Rmc1, Regulator of MON1-CCZ1 complex in Mus musculus [Q8VC42]

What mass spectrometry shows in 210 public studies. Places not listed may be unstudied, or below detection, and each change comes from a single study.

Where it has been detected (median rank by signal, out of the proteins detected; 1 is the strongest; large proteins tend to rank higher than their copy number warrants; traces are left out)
3T3-L1 adipocytes  no. 1100 of 3000 (1 study)
quadriceps muscle  no. 1600 of 4000 (1 study)
podocytes  no. 2400 of 7400 (1 study)
lens fiber cells  no. 1300 of 2300 (1 study)
liver sinusoidal endothelial cells  no. 2300 of 6500 (1 study)
spinal cord macrophages  no. 2600 of 8400 (1 study)
reticulocytes  no. 1400 of 2500 (1 study)
B cells  no. 2500 of 6800 (2 studies, 2200 to 2800)
ML-1 cells  no. 2600 of 7000 (1 study)
visceral adipose tissue  no. 3000 of 8700 (1 study)
subcutaneous adipose tissue  no. 3000 of 8700 (1 study)
gonadal white adipocytes  no. 2900 of 7600 (1 study)
pancreatic islets  no. 3100 of 8400 (3 studies, 2800 to 4000)
MIN6 cells  no. 3100 of 8300 (1 study)
glomeruli  no. 3400 of 9700 (1 study)
splenic red pulp macrophages  no. 2800 of 6400 (1 study)
liver-recruited macrophages  no. 2400 of 4600 (1 study)
midbrain  no. 2600 of 5100 (1 study)
cultured microglia  no. 3100 of 7000 (1 study)
peritoneal macrophages  no. 3100 of 6800 (1 study)
colon  no. 3600 of 8800 (3 studies, 2900 to 4500)
spleen B cells  no. 2900 of 5900 (2 studies, 2600 to 3300)
bone marrow neutrophils  no. 2500 of 4200 (1 study)
corpus callosum  no. 2700 of 5100 (2 studies, 2700 to 2800)
colon epithelial cells  no. 3300 of 7300 (2 studies, 2400 to 4200)
primary neurons  no. 3700 of 9200 (1 study)
thalamus  no. 3600 of 8800 (1 study)
liver endothelial cells  no. 2500 of 4100 (1 study)
lung fibroblasts  no. 3400 of 7100 (1 study)
brain  no. 3300 of 6700 (17 studies, middle half 2800 to 4400)
cardiomyocytes  no. 3000 of 5500 (1 study)
spermatogonia  no. 2700 of 4600 (1 study)
blastocyst  no. 2600 of 4200 (1 study)
brain endothelial cells  no. 3300 of 6400 (2 studies, 3000 to 3500)
Hoxb8-derived macrophages  no. 3000 of 5100 (2 studies, 2800 to 3200)
striatum  no. 3500 of 7200 (4 studies, 2500 to 4100)
fibroblasts  no. 3700 of 7900 (1 study)
induced regulatory T cells  no. 2600 of 3800 (1 study)
preosteoclasts  no. 3200 of 5600 (1 study)
γδT17 cells  no. 3300 of 6100 (1 study)
liver  no. 3400 of 6400 (21 studies, middle half 2900 to 4000)
kidney  no. 3500 of 6700 (7 studies, 3200 to 4900)
marginal zone B cells  no. 3000 of 4900 (1 study)
nucleus accumbens  no. 3200 of 5400 (1 study)
splenic marginal zone B cells  no. 3000 of 4900 (1 study)
activated B cells  no. 3800 of 7800 (2 studies, 3700 to 3900)
distal colon  no. 3400 of 6000 (1 study)
cerebral cortex  no. 3700 of 6900 (6 studies, 2100 to 4500)
ileum  no. 3400 of 6100 (1 study)
nucleus pulposus  no. 2900 of 4300 (1 study)
T cells  no. 3700 of 6800 (2 studies, 2900 to 4500)
Th2 cells  no. 3800 of 7200 (2 studies, 3600 to 4000)
heart left ventricle  no. 3200 of 5100 (2 studies, 3000 to 3500)
intestine  no. 4100 of 8000 (1 study)
BV-2 cells  no. 4100 of 8100 (1 study)
proximal colon  no. 3500 of 5900 (1 study)
glomerulus  no. 3900 of 7400 (2 studies, 3700 to 4100)
hippocampus  no. 3600 of 6000 (13 studies, middle half 2700 to 3900)
cortical neurons  no. 3800 of 6900 (3 studies, 2400 to 5200)
prefrontal cortex  no. 3600 of 6200 (3 studies, 3300 to 4100)
N9 microglia  no. 3600 of 6300 (1 study)
forebrain  no. 4000 of 7600 (1 study)
natural killer cells  no. 3200 of 4600 (1 study)
hypothalamus  no. 3900 of 7100 (2 studies, 3500 to 4300)
pancreas  no. 4000 of 7400 (2 studies, 3800 to 4200)
bone marrow-derived macrophages  no. 3700 of 6300 (5 studies, 2400 to 4300)
microglia  no. 3900 of 7000 (5 studies, 2300 to 6300)
hippocampal neurons  no. 4000 of 7300 (2 studies, 3500 to 4500)
neuroblastoma tumor  no. 4300 of 8200 (2 studies, 3900 to 4600)
skeletal muscle  no. 3700 of 6200 (2 studies, 2600 to 4700)
NSC-34 cells  no. 3800 of 6300 (1 study)
kidney glomerulus  no. 4500 of 8800 (1 study)
calvarial osteoblasts  no. 3300 of 4800 (1 study)
CD4+ T cells  no. 4000 of 7100 (5 studies, 2400 to 5300)
large intestine  no. 4100 of 7300 (1 study)
B16-F10 cells  no. 4200 of 7400 (1 study)
cortical astrocytes  no. 3900 of 6500 (1 study)
spinal cord stem cell cultures  no. 3400 of 4900 (1 study)
MH22a cells  no. 3800 of 6300 (1 study)
brown adipose tissue  no. 3800 of 6100 (3 studies, 2800 to 4100)
thoracic aorta  no. 4300 of 7900 (1 study)
bone marrow  no. 4300 of 7600 (2 studies, 3800 to 4900)
kidney tubules  no. 3900 of 6100 (2 studies, 3700 to 4100)
blood myeloid cells  no. 3900 of 6000 (1 study)
IMG microglial cells  no. 4400 of 7700 (2 studies, 4000 to 4800)
cerebellum  no. 4100 of 6600 (3 studies, 4000 to 4400)
retina  no. 4400 of 7500 (2 studies, 3500 to 5400)
embryonic fibroblasts  no. 4300 of 6900 (5 studies, 3400 to 6000)
Th17 cells  no. 4000 of 6000 (1 study)
heart  no. 4000 of 5900 (1 study)
hepatocytes  no. 4400 of 7100 (2 studies, 4300 to 4400)
tenocytes  no. 4100 of 6200 (1 study)
round spermatids  no. 4400 of 7000 (1 study)
sciatic nerve  no. 4300 of 6700 (2 studies, 3900 to 4700)
MutuDC cells  no. 4200 of 6400 (1 study)
lung  no. 4800 of 8200 (6 studies, 3300 to 6600)
Hepa 1-6 cells  no. 4600 of 7800 (1 study)
cytotoxic T cells  no. 4300 of 6800 (3 studies, 4300 to 4500)
lymph node T cells  no. 4400 of 7000 (1 study)
gonadal adipose tissue  no. 4300 of 6400 (1 study)
mini-oocytes  no. 4100 of 6000 (1 study)
CD8+ T cells  no. 4400 of 6800 (7 studies, 4200 to 5000)
stomach  no. 4800 of 7700 (3 studies, 3700 to 5600)
dorsal root ganglion  no. 4900 of 7900 (3 studies, 2800 to 5100)
adipose tissue  no. 4500 of 6500 (1 study)
blood progenitor cells  no. 5100 of 8300 (1 study)
spleen  no. 5200 of 8300 (5 studies, 2700 to 5600)
hepatoma cells  no. 5300 of 8600 (1 study)
C2C12 cells  no. 5000 of 7200 (1 study)
testis  no. 5400 of 8400 (3 studies, 3200 to 6500)
embryo head  no. 5100 of 7400 (1 study)

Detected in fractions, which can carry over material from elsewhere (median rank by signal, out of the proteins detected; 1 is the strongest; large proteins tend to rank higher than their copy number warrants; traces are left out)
hippocampus, P2 membrane fraction  no. 130 of 2900 (1 study)
RAW264.7 cells, phagosomes  no. 550 of 2800 (1 study)
brain and spinal cord, myelin  no. 1100 of 4400 (1 study)
embryonic stem cells, chromatin  no. 1600 of 7900 (1 study)

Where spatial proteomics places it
lysosome  E14TG2a cells
cytoplasm (UniProt gives lysosome and late endosome membrane)  liver

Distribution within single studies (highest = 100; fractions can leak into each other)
tectum 100, striatum 87, septum 76, cerebellum 72, down to hippocampus 44

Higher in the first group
blastocyst vs full-grown oocyte [blastocysts from C57BL/6J female x PWK/PhJ male mice, cultured in vitro from 8-cell embryos vs full-grown oocytes of C57BL/6J female mice]: quantified only in Blastocyst (n=2)
beta-cell Vps41 knockout vs floxed control [pancreatic islets of female mice]: 2.7-fold (n=3)

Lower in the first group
activated vs naive [primary B cells from mouse lymph nodes]: 2-fold (n=3)
CD3/CD28 stimulation for 48 h vs not stimulated, Foxk1 knockout [CD8+ T cells from wild-type mice]: 1.5-fold (n=4)
wild-type Citrobacter rodentium infection vs uninfected [intestinal epithelial cells isolated from the colon of mice]: 1.3-fold (n=2)
BB94 vs DMSO [conditioned medium of cultured pancreatic cancer cells derived from KPCP mouse tumors]: 1.8-fold (n=3)

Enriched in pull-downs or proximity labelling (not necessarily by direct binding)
LysoTag lysosome IP vs mock IP, wild-type VPS35 [anti-HA pull-downs from immortalized mouse embryonic fibroblasts]: 14-fold (n=6)
LysoTag lysosome IP vs mock IP, VPS35 D620N [anti-HA pull-downs from immortalized mouse embryonic fibroblasts]: 31-fold (n=6)
LysoTag lysosome IP vs mock IP [anti-HA pull-downs from homozygous VPS35 D620N knock-in mouse embryonic fibroblasts]: 11-fold (n=6)
TMEM192-3xHA anti-HA LysoIP vs untagged background, cells expressing human APOE3 [anti-HA lysosome immunoprecipitates from mouse Neuro-2a neuroblastoma cells]: 19-fold (n=3)
TMEM192-3xHA anti-HA LysoIP vs untagged background, cells expressing human APOE4 [anti-HA lysosome immunoprecipitates from mouse Neuro-2a neuroblastoma cells]: 23-fold (n=3)

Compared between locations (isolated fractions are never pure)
MoVes vs small EVs [extracellular vesicles from mouse 4T1 breast cancer cells]: 1.6-fold lower (n=3)
MoVes vs large EVs [extracellular vesicles from mouse 4T1 breast cancer cells]: 2-fold lower (n=3)
dorsal spinal cord vs dorsal root ganglia [Mus musculus]: 1.6-fold higher (n=6)
kidney vs brain [Mus musculus]: 1.5-fold lower (n=2)